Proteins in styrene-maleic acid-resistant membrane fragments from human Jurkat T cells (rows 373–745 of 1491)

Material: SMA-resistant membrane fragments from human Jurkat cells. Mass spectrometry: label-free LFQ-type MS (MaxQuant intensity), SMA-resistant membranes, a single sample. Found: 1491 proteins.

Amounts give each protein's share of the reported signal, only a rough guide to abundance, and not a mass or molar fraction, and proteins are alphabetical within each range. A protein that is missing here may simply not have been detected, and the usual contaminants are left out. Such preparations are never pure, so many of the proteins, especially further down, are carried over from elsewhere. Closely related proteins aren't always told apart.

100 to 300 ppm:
gene,protein name
A0A5C2GS28,IG c709_heavy_IGHV3-49_IGHD2-2_IGHJ4
ABCC1,Multidrug resistance-associated protein 1
AGPAT5,1-acyl-sn-glycerol-3-phosphate acyltransferase epsilon
ARHGDIA,Rho GDP-dissociation inhibitor 1
ATP5PD,"ATP synthase peripheral stalk subunit d, mitochondrial"
B2R853,"cDNA, FLJ93744, highly similar to Homo sapiens keratin 6E (KRT6E), mRNA"
B3KPS6,Non-specific protein-tyrosine kinase
B4DQ50,protein-glutamine gamma-glutamyltransferase
B4E0X8,Far upstream element-binding protein 1
BLMH,Bleomycin hydrolase
CAD,Multifunctional protein CAD
CANX,Calnexin
CAPG,Macrophage-capping protein
CAPZB,F-actin-capping protein subunit beta
CARHSP1,Calcium-regulated heat-stable protein 1
CBX3,Chromobox protein homolog 3
CD3E,T-cell surface glycoprotein CD3 epsilon chain
CD5,T-cell surface glycoprotein CD5
CD55,Complement decay-accelerating factor
CDC42SE2,CDC42 small effector protein 2
CS,"Citrate synthase, mitochondrial"
DDRGK1,DDRGK domain-containing protein 1
DDX17,Probable ATP-dependent RNA helicase DDX17
DHCR7,7-dehydrocholesterol reductase
DIAPH1,Protein diaphanous homolog 1
DNAJA1,DnaJ homolog subfamily A member 1
EDC4,Enhancer of mRNA-decapping protein 4
EIF3A,Eukaryotic translation initiation factor 3 subunit A
EIF4H,Eukaryotic translation initiation factor 4H
ESD,S-formylglutathione hydrolase
FDPS,Farnesyl pyrophosphate synthase
FKBP1A,Peptidyl-prolyl cis-trans isomerase FKBP1A
FKBP4,Peptidyl-prolyl cis-trans isomerase FKBP4
GNB2,Guanine nucleotide-binding protein G(I)/G(S)/G(T) subunit beta-2
GPA33,Cell surface A33 antigen
GPC2,Glypican-2
GSN,Gelsolin
HLA-A,"HLA class I histocompatibility antigen, A alpha chain"
HNRNPDL,Heterogeneous nuclear ribonucleoprotein D-like
HNRNPH3,Heterogeneous nuclear ribonucleoprotein H3
HNRNPR,Heterogeneous nuclear ribonucleoprotein R
HSP90AB2P,Putative heat shock protein HSP 90-beta 2
HYOU1,Hypoxia up-regulated protein 1
IFITM1,Interferon-induced transmembrane protein 1
ILF2,Interleukin enhancer-binding factor 2
ILF3,Interleukin enhancer-binding factor 3
IQGAP1,Ras GTPase-activating-like protein IQGAP1
ITGB1,Integrin beta-1
MCM7,DNA replication licensing factor MCM7
MLEC,Malectin
NAP1L1,Nucleosome assembly protein 1-like 1
NDUFA1,NADH dehydrogenase [ubiquinone] 1 alpha subcomplex subunit 1
NDUFA5,NADH dehydrogenase [ubiquinone] 1 alpha subcomplex subunit 5
NUDC,Nuclear migration protein nudC
OSBPL8,Oxysterol-binding protein-related protein 8
PABPC1,Polyadenylate-binding protein 1
PAK2,Serine/threonine-protein kinase PAK 2
PCBP2,Poly(rC)-binding protein 2
PCNA,Proliferating cell nuclear antigen
PCNX3,Pecanex-like protein 3
PDIA6,Protein disulfide-isomerase A6
PEBP1,Phosphatidylethanolamine-binding protein 1
PLPP1,Phospholipid phosphatase 1
PRNP,Major prion protein
PRPF19,Pre-mRNA-processing factor 19
PSMA2,Proteasome subunit alpha type-2
PSMA3,Proteasome subunit alpha type-3
PSMA5,Proteasome subunit alpha type-5
PSMA6,Proteasome subunit alpha type-6
PSMB1,Proteasome subunit beta type-1
PTDSS1,Phosphatidylserine synthase 1
PTGES3,Prostaglandin E synthase 3
RACK1,Small ribosomal subunit protein RACK1
RAP1B/RAP1BL,Ras-related protein Rap-1b
RBBP4,Histone-binding protein RBBP4
RCC1,Regulator of chromosome condensation
RHOG,Rho-related GTP-binding protein RhoG
RNF11,RING finger protein 11
RPL10,Large ribosomal subunit protein uL16
RPL11,Large ribosomal subunit protein uL5
RPL13A,Large ribosomal subunit protein uL13
RPL24,Large ribosomal subunit protein eL24
RPL27A,Large ribosomal subunit protein uL15
RPL28,Large ribosomal subunit protein eL28
RPL29,Large ribosomal subunit protein eL29
RPL32,Large ribosomal subunit protein eL32
RPL38,Large ribosomal subunit protein eL38
RPN2,Dolichyl-diphosphooligosaccharide--protein glycosyltransferase subunit 2
RPS15A,Small ribosomal subunit protein uS8
RPS19,Small ribosomal subunit protein eS19
S100A14,Protein S100-A14
SEC22B,Vesicle-trafficking protein SEC22b
SF3B1,Splicing factor 3B subunit 1
SF3B2,Splicing factor 3B subunit 2
SLC16A1,Monocarboxylate transporter 1
SLC4A7,Sodium bicarbonate cotransporter 3
SNRPD3,Small nuclear ribonucleoprotein Sm D3
SNRPE,Small nuclear ribonucleoprotein E
SOD1,Superoxide dismutase [Cu-Zn]
SRSF1,Serine/arginine-rich splicing factor 1
SSR4,Translocon-associated protein subunit delta
SSRP1,FACT complex subunit SSRP1
STOM,Stomatin
SUMO2,Small ubiquitin-related modifier 2
TMEM14C,Transmembrane protein 14C
TMPO,"Lamina-associated polypeptide 2, isoform alpha"
TPT1,Translationally-controlled tumor protein
TUBB4A,Tubulin beta-4A chain
UBTD2,Ubiquitin domain-containing protein 2
VAMP2,Vesicle-associated membrane protein 2
WDR1,WD repeat-containing protein 1
YBX1,Y-box-binding protein 1
YBX3,Y-box-binding protein 3
YWHAQ,14-3-3 protein theta
ZAP70,Tyrosine-protein kinase ZAP-70

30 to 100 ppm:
gene name,name
AARS1,"Alanine--tRNA ligase, cytoplasmic"
ABRACL,Costars family protein ABRACL
ACAT1,"Acetyl-CoA acetyltransferase, mitochondrial"
ACAT2,"Acetyl-CoA acetyltransferase, cytosolic"
ACTR1A,Alpha-centractin
ACTR2,Actin-related protein 2
ACTR3,Actin-related protein 3
AHCY,Adenosylhomocysteinase
AHSA1,Activator of 90 kDa heat shock protein ATPase homolog 1
ANP32B,Acidic leucine-rich nuclear phosphoprotein 32 family member B
ANP32E,Acidic leucine-rich nuclear phosphoprotein 32 family member E
APRT,Adenine phosphoribosyltransferase
ARF1,ADP-ribosylation factor 1
ARPC3,Actin-related protein 2/3 complex subunit 3
ARPC4,Actin-related protein 2/3 complex subunit 4
ARRB2,Beta-arrestin-2
ATP5F1D,"ATP synthase F(1) complex subunit delta, mitochondrial"
ATP5ME,"ATP synthase F(0) complex subunit e, mitochondrial"
ATP5PO,"ATP synthase peripheral stalk subunit OSCP, mitochondrial"
ATP6V0A1,V-type proton ATPase 116 kDa subunit a 1
ATP6V0A2,V-type proton ATPase 116 kDa subunit a 2
B3KN06,Coronin
BPIFA1,BPI fold-containing family A member 1
BPIFB1,BPI fold-containing family B member 1
CAND1,Cullin-associated NEDD8-dissociated protein 1
CBX5,Chromobox protein homolog 5
CDC37,Hsp90 co-chaperone Cdc37
CERS2,Ceramide synthase 2
CHD3,Chromodomain-helicase-DNA-binding protein 3
CHMP4B,Charged multivesicular body protein 4b
CLNS1A,Methylosome subunit pICln
CNP,"2',3'-cyclic-nucleotide 3'-phosphodiesterase"
CORO7-PAM16,Coronin
COX7A2L,"Cytochrome c oxidase subunit 7A2-like, mitochondrial"
CPS1,"Carbamoyl-phosphate synthase [ammonia], mitochondrial"
CSE1L,Exportin-2
CSNK2A1/CSNK2A3,Casein kinase II subunit alpha
CSTB,Cystatin-B
CTPS1,CTP synthase 1
CTSD,Cathepsin D
CTSG,Cathepsin G
CYB5R3,NADH-cytochrome b5 reductase 3
CYCS,Cytochrome c
DARS1,"Aspartate--tRNA ligase, cytoplasmic"
DBI,Acyl-CoA-binding protein
DBN1,Drebrin
DDOST,Dolichyl-diphosphooligosaccharide--protein glycosyltransferase 48 kDa subunit
DDX21,Nucleolar RNA helicase 2
DDX3X,ATP-dependent RNA helicase DDX3X
DEF6,Differentially expressed in FDCP 6 homolog
DEK,Protein DEK
DHX15,ATP-dependent RNA helicase DHX15
DKFZp686C11235,Uncharacterized protein DKFZp686C11235
DLAT,"Dihydrolipoyllysine-residue acetyltransferase component of pyruvate dehydrogenase complex, mitochondrial"
DLD,"Dihydrolipoyl dehydrogenase, mitochondrial"
DNAJA2,DnaJ homolog subfamily A member 2
DNAJB1,DnaJ homolog subfamily B member 1
DNAJC11,DnaJ homolog subfamily C member 11
DOCK2,Dedicator of cytokinesis protein 2
DPP3,Dipeptidyl peptidase 3
DYNC1H1,Cytoplasmic dynein 1 heavy chain 1
ECH1,"Delta(3,5)-Delta(2,4)-dienoyl-CoA isomerase, mitochondrial"
EEPD1,Endonuclease/exonuclease/phosphatase family domain-containing protein 1
EFTUD2,116 kDa U5 small nuclear ribonucleoprotein component
EHD1,EH domain-containing protein 1
EIF1AX/EIF1AY,"Eukaryotic translation initiation factor 1A, X-chromosomal"
EIF2S1,Eukaryotic translation initiation factor 2 subunit 1
EIF2S3/EIF2S3B,Eukaryotic translation initiation factor 2 subunit 3
EIF3F,Eukaryotic translation initiation factor 3 subunit F
EIF6,Eukaryotic translation initiation factor 6
EPB41,Protein 4.1
EPRS1,Bifunctional glutamate/proline--tRNA ligase
ERICH5,Glutamate-rich protein 5
ESYT1,Extended synaptotagmin-1
ESYT2,Extended synaptotagmin-2
FARSA,Phenylalanine--tRNA ligase alpha subunit
FARSB,Phenylalanine--tRNA ligase beta subunit
FAU,Ubiquitin-like FUBI-ribosomal protein eS30 fusion protein
FEN1,Flap endonuclease 1
FERMT3,Fermitin family homolog 3
FH,"Fumarate hydratase, mitochondrial"
FLJ00293,FLJ00293 protein
G3BP1,Ras GTPase-activating protein-binding protein 1
GART,Trifunctional purine biosynthetic protein adenosine-3
GCC2,GRIP and coiled-coil domain-containing protein 2
GGCT,Gamma-glutamylcyclotransferase
GK/GK3,Glycerol kinase
GLIPR2,Golgi-associated plant pathogenesis-related protein 1
GLRX,Glutaredoxin-1
GLUD1/GLUD2,"Glutamate dehydrogenase 1, mitochondrial"
GNAO1,Guanine nucleotide-binding protein G(o) subunit alpha
H2AC21,Histone H2A type 2-B
HINT1,Adenosine 5'-monophosphoramidase HINT1
HK1,Hexokinase-1
HNRNPAB,Heterogeneous nuclear ribonucleoprotein A/B
HNRNPUL1,Heterogeneous nuclear ribonucleoprotein U-like protein 1
HP1BP3,Heterochromatin protein 1-binding protein 3
HPRT1,Hypoxanthine-guanine phosphoribosyltransferase
HSD17B12,Very-long-chain 3-oxoacyl-CoA reductase
ICAM2,Intercellular adhesion molecule 2
IFI16,Gamma-interferon-inducible protein 16
IK,Protein Red
IMMT,MICOS complex subunit MIC60
IPO5,Importin-5
IST1,IST1 homolog
ITM2C,Integral membrane protein 2C
JAM3,Junctional adhesion molecule C
JCHAIN,Immunoglobulin J chain
JPT1,Jupiter microtubule associated homolog 1
KARS1,Lysine--tRNA ligase
KDELR1,ER lumen protein-retaining receptor 1
KHDRBS1,"KH domain-containing, RNA-binding, signal transduction-associated protein 1"
KIF5B,Kinesin-1 heavy chain
KRT19,"Keratin, type I cytoskeletal 19"
LMNB2,Lamin-B2
LRRC59,Leucine-rich repeat-containing protein 59
LSM4,U6 snRNA-associated Sm-like protein LSm4
LYN,Tyrosine-protein kinase Lyn
LYPLA2,Acyl-protein thioesterase 2
MAP4K4,non-specific serine/threonine protein kinase
MAPRE1,Microtubule-associated protein RP/EB family member 1
MCM2,DNA replication licensing factor MCM2
MCM3,DNA replication licensing factor MCM3
MCM4,
MCM5,DNA replication licensing factor MCM5
MCM6,DNA replication licensing factor MCM6
MDH1,"Malate dehydrogenase, cytoplasmic"
MMGT1,ER membrane protein complex subunit 5
MT-ND1,NADH-ubiquinone oxidoreductase chain 1
MT-ND5,NADH-ubiquinone oxidoreductase chain 5
MTPN,Myotrophin
MYL12A/MYL12B/MYL9,Myosin regulatory light chain 12A
NAP1L4,Nucleosome assembly protein 1-like 4
NARS1,"Asparagine--tRNA ligase, cytoplasmic"
NCOR1,Nuclear receptor corepressor 1
NDUFB11,"NADH dehydrogenase [ubiquinone] 1 beta subcomplex subunit 11, mitochondrial"
NDUFS2,"NADH dehydrogenase [ubiquinone] iron-sulfur protein 2, mitochondrial"
NDUFV2,"NADH dehydrogenase [ubiquinone] flavoprotein 2, mitochondrial"
NHERF1,Na(+)/H(+) exchange regulatory cofactor NHE-RF1
NOP2,28S rRNA (cytosine(4447)-C(5))-methyltransferase
NT5E,5'-nucleotidase
NUB1,NEDD8 ultimate buster 1
NUDT21,Cleavage and polyadenylation specificity factor subunit 5
NUMA1,
NUP93,Nuclear pore complex protein Nup93
PABPN1,Polyadenylate-binding protein 2
PCMT1,Protein-L-isoaspartate(D-aspartate) O-methyltransferase
PERP,p53 apoptosis effector related to PMP-22
PGRMC2,Membrane-associated progesterone receptor component 2
PLAUR,Urokinase plasminogen activator surface receptor
PNP,Purine nucleoside phosphorylase
PPP1CA,Serine/threonine-protein phosphatase PP1-alpha catalytic subunit
PRDX5,"Peroxiredoxin-5, mitochondrial"
PRDX6,Peroxiredoxin-6
PRKCSH,Glucosidase 2 subunit beta
PRPF8,Pre-mRNA-processing-splicing factor 8
PRPS1,Ribose-phosphate pyrophosphokinase 1
PSMB2,Proteasome subunit beta type-2
PSMB4,Proteasome subunit beta type-4
PSMC1,26S proteasome regulatory subunit 4
PSMC3,26S proteasome regulatory subunit 6A
PSMC4,26S proteasome regulatory subunit 6B
PSMD11,26S proteasome non-ATPase regulatory subunit 11
PSMD2,26S proteasome non-ATPase regulatory subunit 2
PSMD7,26S proteasome non-ATPase regulatory subunit 7
PTPN1,Tyrosine-protein phosphatase non-receptor type 1
Q14XI4,Cytochrome oxidase subunit I
RAB3D,Ras-related protein Rab-3D
RAB5C,Ras-related protein Rab-5C
RAC1,Ras-related C3 botulinum toxin substrate 1
RALA,Ras-related protein Ral-A
RANBP1,Ran-specific GTPase-activating protein
RBM8A,RNA-binding protein 8A
RECK,Reversion-inducing cysteine-rich protein with Kazal motifs
RGS19,Regulator of G-protein signaling 19
RMND1,Required for meiotic nuclear division protein 1 homolog
RNH1,Ribonuclease inhibitor
RNPS1,RNA-binding protein with serine-rich domain 1
RPA1,Replication protein A 70 kDa DNA-binding subunit
RPA3,Replication protein A 14 kDa subunit
RPL15,Large ribosomal subunit protein eL15
RPL18A,Large ribosomal subunit protein eL20
RPL19,Large ribosomal subunit protein eL19
RPL23,Large ribosomal subunit protein uL14
RPL26,Large ribosomal subunit protein uL24
RPL27,Large ribosomal subunit protein eL27
RPL30,Large ribosomal subunit protein eL30
RPL31,Large ribosomal subunit protein eL31
RPL35,Large ribosomal subunit protein uL29
RPL36,Large ribosomal subunit protein eL36
RPL37A,Large ribosomal subunit protein eL43
RPL8,Large ribosomal subunit protein uL2
RPS14,Small ribosomal subunit protein uS11
RPS18,Small ribosomal subunit protein uS13
RPS21,Small ribosomal subunit protein eS21
RPS23,Small ribosomal subunit protein uS12
RPS24,Small ribosomal subunit protein eS24
RPS25,Small ribosomal subunit protein eS25
RPS26/RPS26P11,Small ribosomal subunit protein eS26
RPS27,Small ribosomal subunit protein eS27
RPS28,Small ribosomal subunit protein eS28
RPS6,Small ribosomal subunit protein eS6
RTCB,RNA-splicing ligase RtcB homolog
RTN4,Reticulon-4
RTRAF,"RNA transcription, translation and transport factor protein"
RUVBL2,RuvB-like 2
S100A16,Protein S100-A16
SAMM50,Sorting and assembly machinery component 50 homolog
SCAMP2,Secretory carrier-associated membrane protein 2
SCD,Stearoyl-CoA desaturase
SELENOI,Ethanolaminephosphotransferase 1
SEPTIN6,Septin-6
SEPTIN7,Septin-7
SERINC1,Serine incorporator 1
SF1,Splicing factor 1
SH3BGRL3,SH3 domain-binding glutamic acid-rich-like protein 3
SHMT2,"Serine hydroxymethyltransferase, mitochondrial"
SLC1A5,Neutral amino acid transporter B(0)
SLC7A5,Large neutral amino acids transporter small subunit 1
SNRNP200,U5 small nuclear ribonucleoprotein 200 kDa helicase
SNRPD1,Small nuclear ribonucleoprotein Sm D1
SNRPD2,Small nuclear ribonucleoprotein Sm D2
SNRPG/SNRPGP15,Small nuclear ribonucleoprotein G
SPN,Leukosialin
SRP14,Signal recognition particle 14 kDa protein
SRSF10,Serine/arginine-rich splicing factor 10
SRSF2,Serine/arginine-rich splicing factor 2
SSB,Lupus La protein
SUB1,Activated RNA polymerase II transcriptional coactivator p15
SUPT16H,FACT complex subunit SPT16
TALDO1,Transaldolase
TARDBP,TAR DNA-binding protein 43
TBCA,Tubulin-specific chaperone A
TECR,Very-long-chain enoyl-CoA reductase
THRAP3,Thyroid hormone receptor-associated protein 3
TM7SF3,Transmembrane 7 superfamily member 3
TMED10,Transmembrane emp24 domain-containing protein 10
TMEM109,Voltage-gated monoatomic cation channel TMEM109
TMX1,Thioredoxin-related transmembrane protein 1
TOP2A,DNA topoisomerase 2-alpha
TP53I11,Tumor protein p53-inducible protein 11
TPM1,Tropomyosin alpha-1 chain
TPM4,Tropomyosin alpha-4 chain
TRA2B,Transformer-2 protein homolog beta
TSN,Translin
TUBA1A/TUBA3D/TUBA3C,Tubulin alpha-1A chain
TUBA1C,Tubulin alpha-1C chain
TUFM,"Elongation factor Tu, mitochondrial"
U2AF1/U2AF1L4,Splicing factor U2AF 35 kDa subunit
U2AF2,Splicing factor U2AF 65 kDa subunit
UBAC2,Ubiquitin-associated domain-containing protein 2
ULBP3,UL16-binding protein 3
UQCRC1,"Cytochrome b-c1 complex subunit 1, mitochondrial"
UQCRC2,"Cytochrome b-c1 complex subunit 2, mitochondrial"
UQCRFS1/UQCRFS1P1,"Cytochrome b-c1 complex subunit Rieske, mitochondrial"
VAMP5,Vesicle-associated membrane protein 5
YWHAG,14-3-3 protein gamma
ZC3HAV1,Zinc finger CCCH-type antiviral protein 1